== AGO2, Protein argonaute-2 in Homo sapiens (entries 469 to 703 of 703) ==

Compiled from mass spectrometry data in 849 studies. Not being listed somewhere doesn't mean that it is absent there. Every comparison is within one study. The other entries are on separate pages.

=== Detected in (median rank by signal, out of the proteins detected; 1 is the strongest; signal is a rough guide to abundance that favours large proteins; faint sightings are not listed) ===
A2780 cells [#3500 of 7300 (3 studies, 2400 to 4800)]
LX-2 cells [#3500 of 7300 (2 studies, 2900 to 4100)]
BT40 cells [#2800 of 4600 (1 study)]
RPE1 cells [#2900 of 5100 (2 studies, 2800 to 3000)]
colon goblet cells [#3400 of 6800 (1 study)]
stratum corneum [#2400 of 3500 (1 study)]
heart [#2700 of 4300 (2 studies, 2600 to 2800)]
exocrine pancreas [#3100 of 5800 (2 studies, 3100 to 3200)]
colon organoids [#3500 of 7500 (1 study)]
Ramos cells [#3400 of 6700 (2 studies, 2900 to 3900)]
293T cells [#3600 of 7600 (1 study)]
peripheral blood AML blasts [#3100 of 5500 (1 study)]
SK-MEL-2 cells [#3300 of 6600 (1 study)]
tonsil [#2900 of 5000 (1 study)]
HFF-1 cells (Homo sapiens with Human betaherpesvirus 5) [#2900 of 5100 (1 study)]
SK-OV-3 cells [#2900 of 4900 (2 studies, 2600 to 3100)]
umbilical vein endothelial cells [#3200 of 5900 (3 studies, 1700 to 3800)]
Caco-2 cells (Homo sapiens with Severe acute respiratory syndrome coronavirus 2) [#3000 of 5200 (3 studies, 2500 to 3300)]
neuroblastoma cells [#2600 of 3800 (1 study)]
A375 cells [#3300 of 6200 (10 studies, middle half 2700 to 3800)]
RPMI-8226 cells [#3300 of 6200 (2 studies, 3200 to 3400)]
enteroids [#3300 of 6300 (1 study)]
iPSC-derived macrophages [#4000 of 9100 (1 study)]
hepatocytes [#2700 of 4100 (1 study)]
PEO1 cells [#3300 of 6300 (1 study)]
brain microvascular endothelial cells [#2900 of 4700 (4 studies, 2000 to 3100)]
brain [#3400 of 6300 (1 study)]
proximal tubular epithelial cells [#3400 of 6400 (1 study)]
cerebral cortex [#3100 of 5200 (2 studies, 2600 to 3500)]
mobilized peripheral blood CD34+ cells [#3900 of 8300 (1 study)]
carotid atherosclerotic plaque [#2800 of 4400 (1 study)]
DU145 cells [#3300 of 6200 (2 studies, 3000 to 3700)]
differentiated neural progenitor cells [#3300 of 5900 (1 study)]
BLM cells [#3800 of 7700 (1 study)]
iPSC-derived microglia [#3500 of 6700 (2 studies, 3400 to 3700)]
A1847 cells [#2800 of 4400 (1 study)]
SUM159PT cells [#3200 of 5600 (5 studies, 1700 to 3400)]
HCT-15 cells [#3200 of 5400 (1 study)]
rectal cancer [#2800 of 4000 (1 study)]
iPSC-derived astrocytes [#3600 of 6800 (4 studies, 790 to 3800)]
HEK293T cells (Homo sapiens with Severe acute respiratory syndrome coronavirus 2) [#3200 of 5200 (1 study)]
kidney organoids [#2800 of 4200 (1 study)]
A375R cells [#3300 of 5600 (1 study)]
MEG-01 cells [#3800 of 7300 (2 studies, 2700 to 4800)]
intestinal organoid monolayers (Homo sapiens with microbial community) [#3500 of 6300 (1 study)]
HPNE cells [#3100 of 4900 (1 study)]
brain organoids (Homo sapiens with Oropouche virus) [#3200 of 5200 (1 study)]
HBEC3-KT cells [#3000 of 4600 (1 study)]
bile duct [#3000 of 4600 (1 study)]
dental pulp stem cells [#2900 of 4400 (1 study)]
acute myeloid leukemia cells [#2900 of 4300 (1 study)]
Huh1 cells [#3400 of 5900 (2 studies, 2300 to 4500)]
KYSE-270 cells [#4000 of 8300 (1 study)]
colon cancer cells [#3500 of 6100 (1 study)]
astrocytes [#3400 of 5600 (1 study)]
JeKo-1 cells [#3400 of 5500 (1 study)]
A431 cells [#4000 of 7900 (3 studies, 2600 to 4300)]
iPSC-derived cardioids [#3100 of 4600 (1 study)]
MelJuSo cells [#3700 of 6700 (1 study)]
CaOV3 cells [#3200 of 5000 (1 study)]
pericytes [#3700 of 6500 (1 study)]
AC16 cells [#3700 of 6500 (2 studies, 3000 to 4400)]
SNU-387 cells [#3700 of 6300 (2 studies, 2900 to 4400)]
ERα-CALUX cells [#3200 of 4700 (1 study)]
Ishikawa cells [#3800 of 6800 (1 study)]
LS174T cells [#3600 of 6000 (1 study)]
SK-MEL-147 cells [#4200 of 8000 (1 study)]
skin organoid epidermis [#3900 of 7100 (1 study)]
iPSC-derived dopaminergic neurons [#4400 of 8800 (1 study)]
astrocytes (Homo sapiens with Severe acute respiratory syndrome coronavirus 2) [#3500 of 5600 (1 study)]
IMR-90 cells [#4100 of 7500 (1 study)]
pancreatic stroma [#3400 of 5300 (1 study)]
astrocytes (Homo sapiens with Human immunodeficiency virus 1 with Severe acute respiratory syndrome coronavirus 2) [#3500 of 5600 (1 study)]
Huh7 cells (Homo sapiens with Severe acute respiratory syndrome coronavirus 2) [#4100 of 7600 (1 study)]
Huh7 cells [#4100 of 7600 (7 studies, 2500 to 5100)]
valve interstitial cells [#4200 of 7600 (1 study)]
1BR3-hTERT cells [#4100 of 7400 (1 study)]
monocyte-derived macrophages [#3700 of 5800 (4 studies, 3000 to 3800)]
NCI-H1975 cells [#4300 of 7900 (1 study)]
gingival fibroblasts (Homo sapiens with Human alphaherpesvirus 1) [#3500 of 5200 (1 study)]
T-REx-293 cells [#4600 of 8900 (1 study)]
CD4+ CAR-T cells [#3600 of 5100 (1 study)]
pericytes (Homo sapiens with Human immunodeficiency virus 1 with Severe acute respiratory syndrome coronavirus 2) [#4100 of 6500 (1 study)]
kidney cortex [#4000 of 6200 (1 study)]
HEL cells [#3800 of 5500 (1 study)]
hippocampal graft (Homo sapiens with Mus musculus) [#4600 of 7600 (1 study)]
pericytes (Homo sapiens with Severe acute respiratory syndrome coronavirus 2) [#4200 of 6500 (1 study)]
HEK293 Flp-In cells [#4800 of 8400 (1 study)]
HMC3 cells [#4800 of 8100 (2 studies, 4700 to 4900)]
cholangiocytes [#4600 of 7500 (1 study)]
SKOV3-IP1 cells [#4300 of 6300 (1 study)]
melanoma [#4600 of 7400 (2 studies, 4300 to 5000)]
Flp-In 293 cells [#4800 of 7700 (1 study)]

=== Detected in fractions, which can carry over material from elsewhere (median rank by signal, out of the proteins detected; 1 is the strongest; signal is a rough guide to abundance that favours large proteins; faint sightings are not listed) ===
red blood cells, membranes [#56 of 770 (2 studies, 29 to 83)]
HEK293T cells, SEC61b-positive ER membrane vesicles [#130 of 1700 (1 study)]
red blood cells, membrane vesicles [#72 of 410 (1 study)]
LS1034 cells, culture medium [#630 of 5700 (1 study)]
fibroblasts, organelles (Homo sapiens with Murine respirovirus) [#1000 of 6700 (1 study)]
fibroblasts, organelles [#1000 of 6700 (1 study)]
SW480 cells, culture medium [#1400 of 5100 (1 study)]
metastatic melanoma tissue, extracellular vesicles [#1500 of 6000 (1 study)]
HEK293T cells, microsomes [#1500 of 5600 (1 study)]
engineered vascular tissue, ECM-enriched extract (guanidine) [#2000 of 7800 (1 study)]
engineered vascular tissue, soluble extract [#2300 of 8100 (1 study)]

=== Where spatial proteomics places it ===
nucleus [U2OS cells, NCI-H1975 cells, THP-1 cells]
high-density nucleosol, including ribosome [HCC827 cells, NCI-H322 cells]

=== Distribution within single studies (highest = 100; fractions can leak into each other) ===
thyroid cancer cells 100, stomach cancer cell lines 81, pleura cancer cell lines 78, large intestine cancer cell lines 76, down to autonomic ganglia cancer cell lines 43
HCC1419 cells 100, MCF7 cells 75, HCC1143 cells 72, SUM149PT cells 71, down to MDA-MB-157 cells 44
ME-1 cells 100, MOLM-13 cells 86, KG-1a cells 86, SKM-1 cells 82, down to NB4 cells 44
COR-L24 cells 100, TT cells 92, SU.86.86 cells 77, KYSE-270 cells 41
embryonic stem cells 100, 2102Ep cells 47, foreskin fibroblasts 35
CAL-33 cells 100, SK-N-AS cells 72, Jurkat cells 68, HEK293T cells 48
stromal vascular fraction 100, white adipose tissue 71, adipocytes 32
Hep3B cells 100, SNU-182 cells 93, HuH-6 cells 84, PH5CH hepatocytes 69, down to PLC/PRF/5 cells 26
LPS141 cells 100, MCF7 cells 98, K562 cells 87, NCI-H2030 cells 70, down to NCI-H1975 cells 47
HPAC cells 100, PANC-1 cells 69, Panc 10.05 cells 62, AsPC-1 cells 53, down to SW1990 cells 44
RKO cells 100, K562 cells 60, MCF7 cells 43, Jurkat cells 31, down to A549 cells 9
Hep3B cells 100, SNU-182 cells 93, Huh-6 cells 84, PH5CM-LTb1 cells 77, down to PLC/PRF/5 cells 26
KURAMOCHI cells 100, ES-2 cells 86, NIH:OVCAR-3 cells 86, IGROV1 cells 72, down to SK-OV-3 cells 39
fractions of HEK293T cells: SEC61b-positive ER membrane vesicles 100, microsomes 11, whole 6
fractions of MDA-MB-231 cells: small extracellular vesicles 100, blebbisomes 48, motile vesicles 40, large extracellular vesicles 29

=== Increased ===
4 Gy ionizing radiation vs unirradiated, both PRDX6 knockdown [human A549 lung carcinoma cells]: 8.1x (n=3)
7 days storage vs immediate processing, citrate tube [large extracellular vesicles isolated from blood plasma of healthy adults]: 51x (n=3)
SARS-CoV-2 infection (24 h) vs mock [human Calu-3 cells]: 1.4x (n=3)
colon tumour vs non-tumour mucosa [extracellular vesicles isolated from the interstitium of human colon tissue]: 1.7x (n=10)
p62 knockdown vs control shRNA [cultured human cancer cells carrying mutant p53 R273H]: 1.5x (n=2)
polychromatophilic stage vs late basophilic stage [FACS-sorted erythroid cells from in vitro differentiation of human CD34+ hematopoietic stem and progenitor cells]: 1.6x (n=4)
orthochromatic stage vs polychromatophilic stage [FACS-sorted erythroid cells from in vitro differentiation of human CD34+ hematopoietic stem and progenitor cells]: 1.6x (n=4)
hypoxia (1% O2, 1 week) vs normoxia (21% O2) [human HEK293 wild-type cells]: 1.5x (n=3)
day 5 vs day 3 of doxycycline-induced NGN3 differentiation [human NGN3-inducible iPSC-derived neurons (NGN3m line) differentiated in culture]: 1.6x (n=3)
chronic BRAF-inhibitor resistant vs parental, both DMSO-treated [human K029A melanoma cells]: 1.5x (n=3)
hepatocellular carcinoma tumor vs adjacent non-tumor tissue [liver tissue from patients with hepatocellular carcinoma]: 1.6x (n=124)
day 15 of differentiation vs day 0, wild type [human LUHMES cells differentiated towards neurons in culture]: 2x (n=3)
FGF4 (24 h) vs control [human MCF-7 breast cancer cells]: 1.5x (n=3)
doxycycline-induced EWSR1-FLI1 knockdown vs untreated [human MHH-ES-1 Ewing sarcoma cells with doxycycline-inducible EWSR1-FLI1 shRNA]: 1.9x (n=3)
100 nM crenolanib vs DMSO control [extracellular vesicles secreted by human MOLM-14 acute myeloid leukemia cells]: 1.3x (n=3)
acinar cell carcinoma vs normal [formalin-fixed paraffin-embedded pancreas tissue from people]: 2.2x (n=9)
pancreatoblastoma vs normal [formalin-fixed paraffin-embedded pancreas tissue from people]: 2.8x (n=9)
pancreatic ductal adenocarcinoma vs normal [formalin-fixed paraffin-embedded pancreas tissue from people]: 1.8x (n=9)
doxycycline-induced EWSR1-FLI1 knockdown vs untreated [human RD-ES Ewing sarcoma cells with doxycycline-inducible EWSR1-FLI1 shRNA]: 2.3x (n=3)
periprosthetic joint infection vs non-infectious arthroplasty failure [sonicate fluid from arthroplasty components removed at revision surgery from people]: 3.4x (n=24)
TNF plus cycloheximide (24 h) vs before treatment [culture supernatant of human THP-1 cells]: quantified only in 24 h (n=4)
olaparib vs DMSO, both ARH3 knockout with 90 min H2O2 [chromatin fraction of human U2OS ARH3 knockout cells]: 1.5x (n=4)

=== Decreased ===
EBV infection (4 days) vs uninfected [primary B cells isolated from human peripheral blood and cultured]: 1.4x (n=3)
EBV infection (7 days) vs uninfected [primary B cells isolated from human peripheral blood and cultured]: 1.5x (n=3)
EBV infection (14 days) vs uninfected [primary B cells isolated from human peripheral blood and cultured]: 1.4x (n=3)
EBV infection (28 days) vs uninfected [primary B cells isolated from human peripheral blood and cultured]: 1.4x (n=3)
bone marrow (immature) reticulocytes vs circulating reticulocytes [human bone marrow reticulocytes vs human circulating reticulocytes isolated from peripheral blood]: 1.6x (n=4)
cortical organoids (BrainPhys medium) vs undifferentiated iPSCs [10-week cortical organoids differentiated from human induced pluripotent stem cells vs human induced pluripotent stem cells (UCLiOO017-A-1 line)]: 1.6x (n=3)
3D bioreactor vs 2D plate culture, supermeres [conditioned medium of human DiFi colorectal cancer cells]: quantified only in Supermere 2D (n=3)
day 2 vs day 0 of neuronal differentiation [H9 human embryonic stem cells differentiating into induced neurons by NGN2 induction]: 1.6x (n=2)
day 4 vs day 0 of neuronal differentiation [H9 human embryonic stem cells differentiating into induced neurons by NGN2 induction]: 1.9x (n=2)
day 6 vs day 0 of neuronal differentiation [H9 human embryonic stem cells differentiating into induced neurons by NGN2 induction]: 1.7x (n=2)
day 8 vs day 0 of neuronal differentiation [H9 human embryonic stem cells differentiating into induced neurons by NGN2 induction]: 1.9x (n=2); this study has 2 more such comparisons
day 17 of differentiation vs day 0 [human induced pluripotent stem cells differentiated into keratinocytes in culture]: 1.7x (n=5)
day 3 of neuronal differentiation vs undifferentiated iPSCs [human KOLF2.1J iPSCs differentiated into neurons in culture]: 1.8x (n=5)
day 7 of neuronal differentiation vs undifferentiated iPSCs [human KOLF2.1J iPSCs differentiated into neurons in culture]: 2.8x (n=5)
day 10 of neuronal differentiation vs undifferentiated iPSCs [human KOLF2.1J iPSCs differentiated into neurons in culture]: 2.3x (n=5)
day 14 of neuronal differentiation vs undifferentiated iPSCs [human KOLF2.1J iPSCs differentiated into neurons in culture]: 2x (n=5); this study has 2 more such comparisons
day 1 vs day 0 of doxycycline-induced NGN3 differentiation [human NGN3-inducible iPSC-derived neurons (NGN3m line) differentiated in culture]: 1.8x (n=3)
day 3 vs day 0 of doxycycline-induced NGN3 differentiation [human NGN3-inducible iPSC-derived neurons (NGN3m line) differentiated in culture]: 2.7x (n=3)
day 5 vs day 0 of doxycycline-induced NGN3 differentiation [human NGN3-inducible iPSC-derived neurons (NGN3m line) differentiated in culture]: 1.7x (n=3)
day 7 of differentiation vs day 0 iPSCs [human Ff-I01 iPSCs differentiated into hepatocyte-like cells in 2D culture]: 1.3x (n=3)
day 13 of differentiation vs day 0 iPSCs [human Ff-I01 iPSCs differentiated into hepatocyte-like cells in 2D culture]: 1.7x (n=3)
day 17 of differentiation vs day 0 iPSCs [human Ff-I01 iPSCs differentiated into hepatocyte-like cells in 2D culture]: 2.1x (n=2)
LNCaP prostate cancer cells vs benign RWPE-1 cells, both in MEM [human LNCaP prostate cancer cells vs human RWPE-1 benign prostate epithelial cells]: 1.7x (n=3)
PLXNB2 siRNA knockdown vs control siRNA, both as clusters [human MDA-MB-231 breast cancer cells]: 1.5x (n=3)
palbociclib (7 days) vs DMSO, in serum-containing medium [human MDA-MB-231 breast cancer cells]: 1.4x (n=2)
palbociclib (7 days) vs DMSO, serum-free medium for the last 24 h [human MDA-MB-231 breast cancer cells]: 1.3x (n=3)
palbociclib (7 days) vs DMSO [serum-free culture medium of human MDA-MB-231 breast cancer cells]: 1.4x (n=3)
CAF-induced MDSC vs immature dendritic cells [monocyte-derived myeloid cells from healthy human blood donors]: 2x (n=3)
blood frozen at -80 °C for 21 days vs fresh, extruded vesicles [erythrocyte membrane vesicles extruded from ghosts of human donor erythrocytes]: 2.2x (n=3)
day 8 vs day 0 of neuronal induction, 2D culture [human ReNcell neural stem cells differentiated into neurons]: 1.5x (n=2)
day 18 vs day 0 of neuronal induction, 2D culture [human ReNcell neural stem cells differentiated into neurons]: 1.7x (n=2)
palbociclib alone (enlarged) vs palbociclib plus Torin1 for 6 days [human RPE1 cells arrested in G1 with palbociclib]: 1.4x (n=3)
enlarged cells vs contact-inhibited cells, both in palbociclib for 6 days [human RPE1 cells arrested in G1 with palbociclib]: 1.4x (n=3)
RAD23B siRNA vs non-targeting control siRNA, in etoposide-induced senescent cells [human WI-38 fibroblasts made senescent by etoposide treatment]: 1.5x (n=4)

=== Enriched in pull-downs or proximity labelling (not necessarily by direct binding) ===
modified AMANZI A RNA pull-down vs sense control RNA pull-down [RNA pull-downs from nuclear extract of human cultured cells]: quantified only in AMANZI A modified (n=3)
unmodified AMANZI A RNA pull-down vs sense control RNA pull-down [RNA pull-downs from nuclear extract of human cultured cells]: quantified only in AMANZI A unmodified (n=3)
AMANZI G RNA pull-down vs sense control RNA pull-down [RNA pull-downs from nuclear extract of human cultured cells]: quantified only in AMANZI G (n=3)
biotin labeling vs no biotin, both after bafilomycin A1 pretreatment [streptavidin pull-downs from human cells expressing miniTurbo-OPTN-GFP]: 4.6x (n=4)
wild-type (2 h) CK1α pull-down vs CK1α knockout [anti-CK1α immunoprecipitates from human cultured cells]: 2.1x (n=4)
FLAG-DICER pull-down vs empty vector pull-down, both with control siRNA [anti-FLAG pull-downs from human cultured cells]: quantified only in DICER siCTRL (n=3)
tcDNA TSB-C1 pull-down vs beads alone [streptavidin bead pull-downs from lysates of differentiated human KM571 muscle cells]: 4.7x (n=3)
FLAG-TurboID-UPF1 vs FLAG-TurboID alone, in wild-type cells [streptavidin pull-downs of biotinylated proteins from human Flp-In T-REx 293 cells expressing FLAG-TurboID constructs]: 3.3x (n=3)
FLAG-TurboID-UPF1 vs FLAG-TurboID alone, in SMG7 knockout cells [streptavidin pull-downs of biotinylated proteins from human Flp-In T-REx 293 cells expressing FLAG-TurboID constructs]: 3.2x (n=3)
FLAG-TurboID-UPF1 vs FLAG-TurboID alone, in SMG7 knockout cells with SMG5 knockdown [streptavidin pull-downs of biotinylated proteins from human Flp-In T-REx 293 cells expressing FLAG-TurboID constructs]: 3.8x (n=3)
RNA1.2 sense probe vs antisense probe [lncRNA RAP-MS pull-downs from human foreskin fibroblasts lytically infected with HCMV Toledo]: quantified only in RNA1.2 sense (n=2)
RNA4.9 sense probe vs antisense probe [lncRNA RAP-MS pull-downs from human foreskin fibroblasts lytically infected with HCMV Toledo]: quantified only in RNA4.9 sense (n=2)
TOM20-miniTurbo BioID vs CPT1A-miniTurbo BioID control [streptavidin pull-downs of biotinylated proteins from human HCT116 cells expressing endogenous miniTurbo fusions]: 2.9x (n=2)
GFP-FIP200 pull-down vs GFP alone, complete medium [GFP-Trap pull-downs from doxycycline-induced human Flp-In T-REx 293 cells]: 49x (n=3)
GFP-FIP200 pull-down vs GFP alone, EBSS starvation for 2 h [GFP-Trap pull-downs from doxycycline-induced human Flp-In T-REx 293 cells]: 20x (n=3)
RNPS1 C-terminal deletion-TurboID vs NLS-TurboID control [streptavidin pull-downs of biotinylated proteins from human HEK293 Flp-In T-REx cells expressing FLAG-TurboID constructs]: quantified only in RNPS1 DelC (n=4)
RNPS1 RRM-TurboID vs NLS-TurboID control [streptavidin pull-downs of biotinylated proteins from human HEK293 Flp-In T-REx cells expressing FLAG-TurboID constructs]: quantified only in RNPS1 RRM (n=4)
wild-type TTP-APEX2 pull-down vs GFP-APEX2 pull-down [streptavidin pull-downs of APEX2-labelled proteins from human HEK293 cells expressing APEX2-fused constructs]: 3.9x (n=3)
HA-miniTurboID-DPP9 S730A pull-down vs cells without bait, both with thapsigargin [streptavidin pull-downs of biotinylated proteins from human HEK293 DPP9 knockout Flp-In T-REx cells]: 7.6x (n=2)
wild-type eGFP-FUS co-IP vs FLAG-eGFP control co-IP [anti-GFP co-IPs from human HEK293T cells expressing eGFP-tagged proteins]: quantified only in WT FUS (n=3)
P525L eGFP-FUS co-IP vs FLAG-eGFP control co-IP [anti-GFP co-IPs from human HEK293T cells expressing eGFP-tagged proteins]: quantified only in P525L FUS (n=3)
anti-HA DICER IP vs anti-MYC control IP, both mock-infected [immunoprecipitates from Dicer-knockout HEK293T cells stably expressing FLAG-HA-tagged human DICER]: 5.3x (n=3, technical repeats)
N-terminal BirA-PAX3-FOXO1 proximity labelling vs BirA alone [streptavidin pull-downs of biotinylated proteins from human HEK293T cells]: 2.3x (n=4)
C-terminal BirA-PAX3-FOXO1 proximity labelling vs BirA alone [streptavidin pull-downs of biotinylated proteins from human HEK293T cells]: 5.1x (n=4)
GFP-TRIB2 pull-down vs GFP alone [anti-GFP pull-downs from human HEK293T cells transiently expressing GFP-fusion proteins]: 4.6x (n=3)
IFT88 pull-down vs RAF1 control pull-down, in TTC30A/B double knockout cells [Strep/FLAG-tag pull-downs from human HEK293T cells]: quantified only in double-KO IFT88 (n=4)
wild-type TTP-APEX2 pull-down vs GFP-APEX2 control [streptavidin pull-downs of APEX2-labelled proteins from doxycycline-induced human HEK293T cells expressing APEX2 fusion constructs]: 4.7x (n=3)
TurboID::SQSTM1 pull-down vs TurboID alone [streptavidin pull-downs of biotinylated proteins from human HEK-293T cells transduced with lentiviral constructs]: 10x (n=4)
anti-AAK1 IP from wild-type vs AAK1 knockout cells [anti-AAK1 immunoprecipitates from human hTERT RPE1 cells]: 4.8x (n=4)
probe BG135 pull-down vs control beads [streptavidin bead pull-downs from lysate of human INA-6 myeloma cells]: 4.1x (n=3)
probe BG138 pull-down vs control beads [streptavidin bead pull-downs from lysate of human INA-6 myeloma cells]: 2.8x (n=3)
wild-type FUS-eGFP pull-down vs untargeted control pull-down [anti-GFP pull-downs from human iPSC-derived neurons]: quantified only in FUS WT (n=3)
P525L FUS-eGFP pull-down vs untargeted control pull-down [anti-GFP pull-downs from human iPSC-derived neurons]: quantified only in FUS P525L (n=3)
BirA-TAZ pull-down vs BirA empty [streptavidin BioID pull-downs from human LX-2 hepatic stellate cells]: quantified only in BirA-TAZ (n=3)
TwinStrep-CCT7 vs 3xFLAG-CCT7, StrepTactin pull-downs [StrepTactin pull-downs from in vitro translation reactions in rabbit reticulocyte lysate]: quantified only in CCT7 bait (n=3)
TurboID-CSN5 with biotin vs without biotin [streptavidin pull-downs from human RPMI8226 cells expressing TurboID-CSN5]: 2.3x (n=3)
FOSL1 pull-down vs control IgG [anti-FOSL1 immunoprecipitates from in vitro differentiated human Th17 cells derived from umbilical cord blood naive CD4+ T cells]: 25x (n=3)
anti-SFPQ pull-down vs IgG pull-down, latent cells [pull-downs from human TREx-BCBL1-RTA B cell lymphoma cells latently infected with KSHV]: 3.8x (n=2)
G3BP1-APEX vs NES-APEX pull-down, both with DMSO and arsenate stress [streptavidin pull-downs of APEX-biotinylated proteins from tetracycline-induced human U2OS cells under sodium arsenate stress]: 2.3x (n=3)
G3BP1-APEX vs NES-APEX pull-down, both with QUMA-1 and arsenate stress [streptavidin pull-downs of APEX-biotinylated proteins from tetracycline-induced human U2OS cells under sodium arsenate stress]: 3.1x (n=4)
MX2-TurboID fusion vs TurboID released from MX2 (T2A control), no interferon [streptavidin pull-downs of biotinylated proteins from human U87-MG cells expressing doxycycline-induced MX2 constructs with TurboID]: 2.5x (n=4)
MX2-TurboID fusion vs TurboID released from MX2 (T2A control), both infected with HSV-1 [streptavidin pull-downs of biotinylated proteins from human U87-MG cells expressing doxycycline-induced MX2 constructs with TurboID]: 2.4x (n=4)

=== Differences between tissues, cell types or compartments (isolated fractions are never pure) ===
primary adipocytes vs stromal vascular fraction [Homo sapiens]: 3.1x lower (n=7)
exomeres vs extracellular vesicle pellet, 2D culture [conditioned medium of human DiFi colorectal cancer cells]: 6.6x higher (n=3)
supermeres vs extracellular vesicle pellet, 2D culture [conditioned medium of human DiFi colorectal cancer cells]: 6.4x higher (n=3)
embryonic stem cells vs foreskin fibroblasts [Homo sapiens]: 2.7x higher (n=3)
microsomes vs cell lysate [human HEK293T cells expressing cleavable epitope-tagged REEP5]: 1.5x higher (n=3)
microsomes vs cell lysate [human HEK293T cells expressing cleavable epitope-tagged SEC61b]: 1.8x higher (n=3)
hiPS cells vs HEK293 cells, both carrying inducible KRAB-dCas9 [Homo sapiens]: 2.2x higher (n=3)
KURAMOCHI vs CAOV3 cells [Homo sapiens]: 2.5x higher (n=6)
liver sinusoidal endothelial cells vs hepatocytes [Homo sapiens]: 2.1x higher (n=3)
MoVes vs small EVs [extracellular vesicles from human MDA-MB-231 breast cancer cells]: 2.5x lower (n=3)
ductal organoids vs exocrine tissue [Homo sapiens]: 8.5x lower (n=2)
RKO cells vs iPSCs [Homo sapiens]: 1.4x higher (n=3)

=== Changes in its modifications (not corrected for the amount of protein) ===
S387 phosphorylation (Q9UKV8): 10% serum (10 min) vs untreated [human BT-474 cells]: 2.5x lower (n=4)
S387 phosphorylation (Q9UKV8): 10% serum (10 min) vs untreated [human cardiac myocytes (HCM) in culture]: 1.7x lower (n=4)
S387 phosphorylation (Q9UKV8): 10% serum (10 min) vs untreated [human ML-1 cells]: 1.6x lower (n=4)
S387 phosphorylation (Q9UKV8): DYRK1A(WT)-SFB overexpression vs parental [human RPE-1 retinal pigment epithelial cells]: 1.3x lower (n=4)